== Putative 16 kDa thioredoxion (A0A0K8RA69) in Ixodes ricinus ==

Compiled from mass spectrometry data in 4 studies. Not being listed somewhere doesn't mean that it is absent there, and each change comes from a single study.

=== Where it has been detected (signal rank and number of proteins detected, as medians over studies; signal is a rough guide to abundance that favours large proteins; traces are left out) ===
midgut; no. 110 of 810 (4 studies, 99 to 140)

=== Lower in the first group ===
two days of feeding vs unfed [midgut of Ixodes ricinus nymphs]: 1.7x (n=3)
fully fed vs unfed [midgut of Ixodes ricinus nymphs]: 2.2x (n=3)
1 day of feeding vs unfed [midgut of adult female Ixodes ricinus ticks]: 3.2x (n=3)
3 days of feeding vs unfed [midgut of adult female Ixodes ricinus ticks]: 2.9x (n=3)